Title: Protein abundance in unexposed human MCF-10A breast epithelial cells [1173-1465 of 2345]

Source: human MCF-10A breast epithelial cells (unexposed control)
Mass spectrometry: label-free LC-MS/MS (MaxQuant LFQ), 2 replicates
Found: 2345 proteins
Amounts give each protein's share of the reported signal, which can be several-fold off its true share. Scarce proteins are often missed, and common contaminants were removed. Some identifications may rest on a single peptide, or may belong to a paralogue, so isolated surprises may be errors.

Translation initiation factor eIF2B subunit epsilon (EIF2B5): 67 ppm; Phospholipase A-2-activating protein (PLAA): 67 ppm; RNA-binding protein 4 (RBM4/RBM4B): 67 ppm; Microtubule-actin cross-linking factor 1, isoforms 1/2/3/4/5 (MACF1): 67 ppm; Carbonic anhydrase 2 (CA2): 67 ppm; Ribosomal RNA processing protein 1 homolog A (RRP1): 67 ppm; BolA-like protein 2 (BOLA2): 67 ppm; WD40 repeat-containing protein SMU1 (SMU1): 67 ppm; Cytoplasmic dynein 1 light intermediate chain 1 (DYNC1LI1): 66 ppm; Probable E3 ubiquitin-protein ligase HERC4 (HERC4): 66 ppm; CUGBP Elav-like family member 1 (CELF1): 66 ppm; 5'-nucleotidase domain-containing protein 1 (NT5DC1): 66 ppm; Mitochondrial-processing peptidase subunit alpha (PMPCA): 66 ppm; Large ribosomal subunit protein bL19m (MRPL19): 66 ppm; Protein dpy-30 homolog (DPY30): 66 ppm.
Transmembrane emp24 domain-containing protein 2 (TMED2): 66 ppm; Peroxiredoxin-like 2A (PRXL2A): 66 ppm; Tubulin-specific chaperone E (TBCE): 66 ppm; Nuclear transport factor 2 (NUTF2): 66 ppm, seen in 1 of 2; Tetratricopeptide repeat protein 1 (TTC1): 65 ppm; Serine/arginine-rich splicing factor 10 (SRSF10): 65 ppm; Eukaryotic translation initiation factor 4E-binding protein 1 (EIF4EBP1): 65 ppm; ATP synthase subunit a (ATP6): 65 ppm; Protein unc-45 homolog A (UNC45A): 65 ppm; COP9 signalosome complex subunit 6 (COPS6): 65 ppm; Echinoderm microtubule-associated protein-like 2 (EML2): 65 ppm; Chromatin target of PRMT1 protein (CHTOP): 65 ppm, seen in 1 of 2; Nucleolysin TIAR (TIAL1): 65 ppm; Jupiter microtubule associated homolog 2 (JPT2): 65 ppm; Retinaldehyde dehydrogenase 3 (ALDH1A3): 64 ppm.
EF-hand domain-containing protein D2 (EFHD2): 64 ppm; THO complex subunit 3 (THOC3): 64 ppm; Rho-related GTP-binding protein RhoC (RHOC): 64 ppm; Condensin complex subunit 1 (NCAPD2): 64 ppm; BAR/IMD domain-containing adapter protein 2 (BAIAP2): 64 ppm; Eukaryotic translation initiation factor 4 gamma 2 (EIF4G2): 64 ppm; Ribose-phosphate pyrophosphokinase 1 (PRPS1): 63 ppm; AH receptor-interacting protein (AIP): 63 ppm; NADH dehydrogenase [ubiquinone] 1 alpha subcomplex subunit 5 (NDUFA5): 63 ppm; Unconventional myosin-VI (MYO6): 62 ppm; Glutathione S-transferase LANCL1 (LANCL1): 62 ppm; Ribonucleases P/MRP protein subunit POP1 (POP1): 62 ppm; COP9 signalosome complex subunit 1 (GPS1): 62 ppm; CD151 antigen (CD151): 62 ppm; Synaptic vesicle membrane protein VAT-1 homolog (VAT1): 61 ppm.
Exportin-5 (XPO5): 61 ppm; Nucleobindin-1 (NUCB1): 61 ppm; Peptidyl-prolyl cis-trans isomerase FKBP1A (FKBP1A): 61 ppm; Profilin-2 (PFN2): 61 ppm; NEDD8-activating enzyme E1 catalytic subunit (UBA3): 61 ppm; Dynein light chain roadblock-type 1 (DYNLRB1/DYNLRB2): 61 ppm; ATP-dependent RNA helicase DDX39A (DDX39A): 61 ppm; Prefoldin subunit 3 (VBP1): 61 ppm; Methylthioribulose-1-phosphate dehydratase (APIP): 61 ppm; Protein RRP5 homolog (PDCD11): 60 ppm; ATP-dependent RNA helicase DDX42 (DDX42): 60 ppm; Ataxin-10 (ATXN10): 60 ppm; Multifunctional procollagen lysine hydroxylase and glycosyltransferase LH3 (PLOD3): 60 ppm; Acyl-coenzyme A thioesterase 9, mitochondrial (ACOT9): 60 ppm; Microsomal glutathione S-transferase 1 (MGST1): 60 ppm.
Activity-dependent neuroprotector homeobox protein (ADNP): 60 ppm; U6 snRNA-associated Sm-like protein LSm2 (LSM2): 60 ppm; CDKN2AIP N-terminal-like protein (CDKN2AIPNL): 60 ppm; Regulator of chromosome condensation (RCC1): 60 ppm; Cytoplasmic dynein 1 intermediate chain 2 (DYNC1I2): 59 ppm; S-adenosylhomocysteine hydrolase-like protein 1 (AHCYL1): 59 ppm; Dihydropteridine reductase (QDPR): 59 ppm; Cytochrome c oxidase subunit 4 isoform 1, mitochondrial (COX4I1): 59 ppm; Protein phosphatase 3 catalytic subunit alpha (PPP3CA): 59 ppm; Annexin A11 (ANXA11): 59 ppm; Protein NDRG3 (NDRG3): 59 ppm; RNA-binding protein with serine-rich domain 1 (RNPS1): 59 ppm; Oxysterol-binding protein 1 (OSBP): 59 ppm; Vesicle-associated membrane protein-associated protein A (VAPA): 59 ppm; Prefoldin subunit 4 (PFDN4): 59 ppm.
Transmembrane emp24 domain-containing protein 7 (TMED7): 59 ppm; RNA-binding motif, single-stranded-interacting protein 2 (RBMS2): 59 ppm; WD repeat-containing protein 82 (WDR82): 59 ppm; Translation initiation factor eIF2B subunit beta (EIF2B2): 59 ppm; Vesicular integral-membrane protein VIP36 (LMAN2): 59 ppm; Protein MIX23 (MIX23): 59 ppm; Immortalization up-regulated protein (IMUP): 58 ppm; Mitochondrial intermediate peptidase (MIPEP): 58 ppm; SWI/SNF complex subunit SMARCC1 (SMARCC1): 58 ppm; Partner of Y14 and mago (PYM1): 58 ppm; DnaJ homolog subfamily C member 7 (DNAJC7): 58 ppm; RNA-binding protein FXR1 (FXR1): 58 ppm; Importin subunit alpha-1 (KPNA2): 57 ppm; Methylcrotonoyl-CoA carboxylase beta chain, mitochondrial (MCCC2): 57 ppm; Condensin complex subunit 2 (NCAPH): 57 ppm.
Non-selective voltage-gated ion channel VDAC3 (VDAC3): 57 ppm; BH3-interacting domain death agonist (BID): 57 ppm; U6 snRNA-associated Sm-like protein LSm6 (LSM6): 57 ppm; Tyrosine-protein phosphatase non-receptor type 11 (PTPN11): 57 ppm; NudC domain-containing protein 2 (NUDCD2): 57 ppm; Alpha-parvin (PARVA): 57 ppm; E3 ubiquitin/ISG15 ligase TRIM25 (TRIM25): 57 ppm; Nucleolar protein 11 (NOL11): 57 ppm; Glucosamine 6-phosphate N-acetyltransferase (GNPNAT1): 57 ppm; Ubiquitin-like modifier-activating enzyme 5 (UBA5): 57 ppm; Thymidylate kinase (DTYMK): 57 ppm; MMS19 nucleotide excision repair protein homolog (MMS19): 56 ppm; tRNA methyltransferase 10 homolog C (TRMT10C): 56 ppm; AP-1 complex subunit gamma-1 (AP1G1): 56 ppm; Xaa-Pro aminopeptidase 1 (XPNPEP1): 56 ppm.
Asparagine synthetase [glutamine-hydrolyzing] (ASNS): 56 ppm; Translocon-associated protein subunit delta (SSR4): 56 ppm; BAG family molecular chaperone regulator 3 (BAG3): 56 ppm; Neutral amino acid transporter B(0) (SLC1A5): 56 ppm; PDZ and LIM domain protein 4 (PDLIM4): 56 ppm; Uridine phosphorylase 1 (UPP1): 56 ppm; Methionine aminopeptidase 1 (METAP1): 56 ppm; Regulation of nuclear pre-mRNA domain-containing protein 1B (RPRD1B): 55 ppm; PDZ and LIM domain protein 7 (PDLIM7): 55 ppm; Kynurenine--oxoglutarate transaminase 3 (KYAT3): 55 ppm; Desmoglein-2 (DSG2): 55 ppm; Nucleolar complex protein 2 homolog (NOC2L): 55 ppm; Mitochondrial import receptor subunit TOM70 (TOMM70): 55 ppm; Beta-hexosaminidase subunit beta (HEXB): 55 ppm; Testis-expressed protein 10 (TEX10): 55 ppm.
High mobility group protein B3 (HMGB3): 55 ppm; General transcription factor IIF subunit 2 (GTF2F2): 55 ppm; Mitogen-activated protein kinase kinase kinase kinase 4 (MAP4K4): 55 ppm; Succinate--CoA ligase [ADP-forming] subunit beta, mitochondrial (SUCLA2): 54 ppm; ATP-binding cassette sub-family F member 1 (ABCF1): 54 ppm; Xanthine dehydrogenase/oxidase (XDH): 54 ppm; E3 ubiquitin-protein ligase RBX1 (RBX1): 54 ppm; Deoxynucleotidyltransferase terminal-interacting protein 2 (DNTTIP2): 54 ppm; Pyruvate dehydrogenase protein X component, mitochondrial (PDHX): 54 ppm; Polyadenylate-binding protein-interacting protein 1 (PAIP1): 54 ppm; NADH dehydrogenase [ubiquinone] iron-sulfur protein 6, mitochondrial (NDUFS6): 54 ppm; Specifically androgen-regulated gene protein (SARG): 53 ppm; Scaffold attachment factor B1 (SAFB): 53 ppm; Ras-related protein Rab-14 (RAB14): 53 ppm; Chromodomain-helicase-DNA-binding protein 4 (CHD4): 53 ppm.
Uroporphyrinogen decarboxylase (UROD): 53 ppm; U6 snRNA-associated Sm-like protein LSm8 (LSM8): 53 ppm; Dynamin-like GTPase OPA1, mitochondrial (OPA1): 53 ppm; Eukaryotic translation initiation factor 3 subunit K (EIF3K): 53 ppm; WD repeat-containing protein 43 (WDR43): 53 ppm; DNA mismatch repair protein Msh2 (MSH2): 52 ppm; Inositol monophosphatase 1 (IMPA1): 52 ppm; Signal recognition particle subunit SRP54 (SRP54): 52 ppm; Protein TFG (TFG): 52 ppm; Putative protein-lysine deacylase ABHD14B (ABHD14B): 52 ppm; Mesencephalic astrocyte-derived neurotrophic factor (MANF): 52 ppm; Transcriptional repressor p66-beta (GATAD2B): 52 ppm; Polymerase delta-interacting protein 3 (POLDIP3): 52 ppm; Platelet-activating factor acetylhydrolase IB subunit alpha1 (PAFAH1B3): 52 ppm; MKI67 FHA domain-interacting nucleolar phosphoprotein (NIFK): 51 ppm.
Phosphatidylinositol-binding clathrin assembly protein (PICALM): 51 ppm; Protein FAM83H (FAM83H): 51 ppm; ATP-dependent 6-phosphofructokinase, liver type (PFKL): 51 ppm; Mitochondrial fission 1 protein (FIS1): 51 ppm; Ubiquitin carboxyl-terminal hydrolase 10 (USP10): 51 ppm; Phosphoserine phosphatase (PSPH): 51 ppm; Catalase (CAT): 51 ppm; Isocitrate dehydrogenase [NAD] subunit beta, mitochondrial (IDH3B): 51 ppm; Ferritin heavy chain (FTH1): 51 ppm; Erlin-1 (ERLIN1): 51 ppm; Thioredoxin reductase 2, mitochondrial (TXNRD2): 51 ppm; Cell division cycle 5-like protein (CDC5L): 50 ppm; Ethylmalonyl-CoA decarboxylase (ECHDC1): 50 ppm; Glutamate-rich WD repeat-containing protein 1 (GRWD1): 50 ppm; NADH dehydrogenase [ubiquinone] 1 alpha subcomplex subunit 8 (NDUFA8): 50 ppm.
Small ubiquitin-related modifier 1 (SUMO1/SUMO1P1): 49 ppm; Diacylglycerol kinase alpha (DGKA): 49 ppm; Pre-rRNA-processing protein TSR1 homolog (TSR1): 49 ppm; Alpha-soluble NSF attachment protein (NAPA): 49 ppm; Lysophospholipase-like protein 1 (LYPLAL1): 49 ppm; Small ribosomal subunit protein bS6m (MRPS6): 49 ppm; Gamma-glutamyl hydrolase (GGH): 48 ppm; Apoptosis regulator BAX (BAX): 48 ppm; Cleavage stimulation factor subunit 2 (CSTF2): 48 ppm; Cytoplasmic aconitate hydratase (ACO1): 48 ppm; ATP synthase F(0) complex subunit g, mitochondrial (ATP5MG): 48 ppm; Programmed cell death protein 6 (PDCD6): 48 ppm; Histone-binding protein RBBP7 (RBBP7): 48 ppm; GTP:AMP phosphotransferase AK3, mitochondrial (AK3): 48 ppm; H/ACA ribonucleoprotein complex subunit 2 (NHP2): 48 ppm.
Cullin-3 (CUL3): 48 ppm; cAMP-dependent protein kinase type II-alpha regulatory subunit (PRKAR2A): 48 ppm; Eukaryotic translation initiation factor 1 (EIF1/EIF1B): 47 ppm; Dipeptidyl peptidase 9 (DPP9): 47 ppm; 3-hydroxyisobutyrate dehydrogenase, mitochondrial (HIBADH): 47 ppm; Ragulator complex protein LAMTOR5 (LAMTOR5): 47 ppm; FMR1-interacting protein NUFIP2 (NUFIP2): 47 ppm; Myocardin-related transcription factor B (MRTFB): 47 ppm; GRB10-interacting GYF protein 2 (GIGYF2): 47 ppm; Quinone oxidoreductase PIG3 (TP53I3): 47 ppm; Interleukin-18 (IL18): 47 ppm; Splicing factor 3B subunit 5 (SF3B5): 47 ppm; Protein enabled homolog (ENAH): 47 ppm; Serine/arginine-rich splicing factor 9 (SRSF9): 47 ppm; Zinc finger CCCH-type antiviral protein 1 (ZC3HAV1): 47 ppm.
Inosine-5'-monophosphate dehydrogenase 1 (IMPDH1): 46 ppm; Sorting nexin-6 (SNX6): 46 ppm; Nardilysin (NRDC): 46 ppm; DNA-directed RNA polymerases I, II, and III subunit RPABC1 (POLR2E): 46 ppm; Phosphomevalonate kinase (PMVK): 46 ppm; ADP-ribosylation factor GTPase-activating protein 1 (ARFGAP1): 46 ppm; WD repeat-containing protein 5 (WDR5): 46 ppm; Fructose-2,6-bisphosphatase TIGAR (TIGAR): 45 ppm; Glia maturation factor beta (GMFB): 45 ppm; RNA-binding protein 25 (RBM25): 45 ppm; DNA-directed RNA polymerases I and III subunit RPAC1 (POLR1C): 45 ppm; Spliceosome associated factor 3, U4/U6 recycling protein (SART3): 45 ppm; Dystonin (DST): 45 ppm; ATPase GET3 (GET3): 45 ppm; MTOR-associated protein MEAK7 (MEAK7): 45 ppm.
Elongation factor Ts, mitochondrial (TSFM): 45 ppm; DNA fragmentation factor subunit alpha (DFFA): 45 ppm; Nuclear protein localization protein 4 homolog (NPLOC4): 45 ppm; Endoplasmic reticulum-Golgi intermediate compartment protein 1 (ERGIC1): 45 ppm; MOB kinase activator 1A (MOB1A/MOB1B): 45 ppm; Plexin-A4 (PLXNA4): 45 ppm, seen in 1 of 2; Ras-related protein Rap-1b (RAP1B): 45 ppm; Rab3 GTPase-activating protein catalytic subunit (RAB3GAP1): 44 ppm; Extended synaptotagmin-1 (ESYT1): 44 ppm; Aldehyde dehydrogenase family 16 member A1 (ALDH16A1): 44 ppm; Methylosome subunit pICln (CLNS1A): 44 ppm; NADH-cytochrome b5 reductase 3 (CYB5R3): 44 ppm; Unconventional myosin-Ie (MYO1E): 44 ppm; DCN1-like protein 1 (DCUN1D1): 44 ppm; Activating signal cointegrator 1 complex subunit 3 (ASCC3): 44 ppm.
U5 small nuclear ribonucleoprotein 40 kDa protein (SNRNP40): 44 ppm; Proline-, glutamic acid- and leucine-rich protein 1 (PELP1): 44 ppm; Cysteine-rich protein 2 (CRIP2): 44 ppm; Nuclear pore complex protein Nup133 (NUP133): 43 ppm; Interferon-induced, double-stranded RNA-activated protein kinase (EIF2AK2): 43 ppm; Interferon regulatory factor 2-binding protein 2 (IRF2BP2): 43 ppm; U3 small nucleolar RNA-associated protein NOL7 (NOL7): 43 ppm; WD repeat-containing protein 26 (WDR26): 43 ppm; U4/U6 small nuclear ribonucleoprotein Prp3 (PRPF3): 43 ppm; Mitochondrial antiviral-signaling protein (MAVS): 43 ppm; NADH dehydrogenase [ubiquinone] 1 beta subcomplex subunit 9 (NDUFB9): 43 ppm; Protein kinase C and casein kinase substrate in neurons protein 2 (PACSIN2): 43 ppm; AP-1 complex subunit beta-1 (AP1B1): 43 ppm; Protein phosphatase inhibitor 2 family member B (PPP1R2B/PPP1R2): 43 ppm; PC4 and SFRS1-interacting protein (PSIP1): 42 ppm.
BOS complex subunit NOMO1 (NOMO1): 42 ppm; Uncharacterized protein C11orf98 (C11orf98): 42 ppm; 26S proteasome non-ATPase regulatory subunit 9 (PSMD9): 42 ppm; Inhibitor of nuclear factor kappa-B kinase-interacting protein (IKBIP): 42 ppm; Low-density lipoprotein receptor (LDLR): 42 ppm; Cleavage stimulation factor subunit 1 (CSTF1): 42 ppm; RRP15-like protein (RRP15): 42 ppm; Coronin-1B (CORO1B): 42 ppm; NADH dehydrogenase [ubiquinone] 1 alpha subcomplex subunit 7 (NDUFA7): 42 ppm; Casein kinase I isoform alpha (CSNK1A1): 42 ppm; Opioid growth factor receptor (OGFR): 42 ppm; Ras-related protein Rab-1B (RAB1B): 42 ppm, seen in 1 of 2; Nitric oxide synthase-interacting protein (NOSIP): 42 ppm; Costars family protein ABRACL (ABRACL): 42 ppm; SNW domain-containing protein 1 (SNW1): 42 ppm.
Protein PRRC2C (PRRC2C): 42 ppm; UV excision repair protein RAD23 homolog A (RAD23A): 42 ppm; Inosine triphosphate pyrophosphatase (ITPA): 41 ppm; Kinectin (KTN1): 41 ppm; Poly(A)-specific ribonuclease PARN (PARN): 41 ppm; Elongation factor G, mitochondrial (GFM1): 41 ppm; Synapse-associated protein 1 (SYAP1): 41 ppm; U3 small nucleolar RNA-associated protein 14 homolog A (UTP14A): 41 ppm; Cystatin-B (CSTB): 41 ppm; WASH complex subunit 5 (WASHC5): 41 ppm; Protein FAM98B (FAM98B): 41 ppm; Small ribosomal subunit protein mS40 (MRPS18B): 41 ppm, seen in 1 of 2; Transcription and mRNA export factor ENY2 (ENY2): 41 ppm; Tyrosine-protein phosphatase non-receptor type 12 (PTPN12): 41 ppm; Cohesin subunit SA-2 (STAG2): 41 ppm.
NudC domain-containing protein 1 (NUDCD1): 41 ppm; Enoyl-CoA delta isomerase 2 (ECI2): 41 ppm; Oxaloacetate tautomerase FAHD1, mitochondrial (FAHD1): 40 ppm; m7GpppX diphosphatase (DCPS): 40 ppm; Cytochrome b-c1 complex subunit 6, mitochondrial (UQCRH/UQCRHL/BLTP2): 40 ppm, seen in 1 of 2; Serpin B8 (SERPINB8): 40 ppm; Zinc finger protein ZPR1 (ZPR1): 40 ppm; Probable ATP-dependent RNA helicase DDX23 (DDX23): 40 ppm; Serine hydroxymethyltransferase, cytosolic (SHMT1): 40 ppm; Endothelial differentiation-related factor 1 (EDF1): 40 ppm; Prolyl 4-hydroxylase subunit alpha-1 (P4HA1): 40 ppm; Palmitoyl-protein thioesterase 1 (PPT1): 40 ppm; Small ribosomal subunit protein mS29 (DAP3): 40 ppm; Aspartyl/asparaginyl beta-hydroxylase (ASPH): 40 ppm; Pumilio homolog 1 (PUM1): 40 ppm.
Cleavage stimulation factor subunit 3 (CSTF3): 40 ppm; N-acetylglucosamine-6-sulfatase (GNS): 40 ppm; Helicase MOV-10 (MOV10): 40 ppm; Double-strand break repair protein MRE11 (MRE11): 40 ppm; Cysteine desulfurase (NFS1): 40 ppm; U4/U6 small nuclear ribonucleoprotein Prp4 (PRPF4): 40 ppm; WD repeat-containing protein 36 (WDR36): 39 ppm; Histone acetyltransferase type B catalytic subunit (HAT1): 39 ppm.